TFCC, Tubulin-folding cofactor C in Arabidopsis thaliana [Q9SMR2]

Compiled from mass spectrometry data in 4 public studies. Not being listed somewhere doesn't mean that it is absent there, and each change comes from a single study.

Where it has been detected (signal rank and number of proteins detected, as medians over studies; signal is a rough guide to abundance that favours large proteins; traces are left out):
- seedling [no. 3100 of 6100 (1 study)]

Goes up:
- 72 h white light vs 0 h (etiolated) [whole seedlings of Arabidopsis thaliana Col-0 grown 3 days in the dark]: 2.1x (n=3)
- 150 mM NaCl for 2 days vs untreated, in Col-0 [seedlings of Arabidopsis thaliana Col-0]: quantified only in Col-0 salt (n=3)
- carbon starvation vs control with carbon [Arabidopsis thaliana Col-0 plants]: 1.8x (n=4)
- nitrogen starvation vs control with nitrogen, in atg5 knockout [Arabidopsis thaliana plants]: 3.1x (n=4)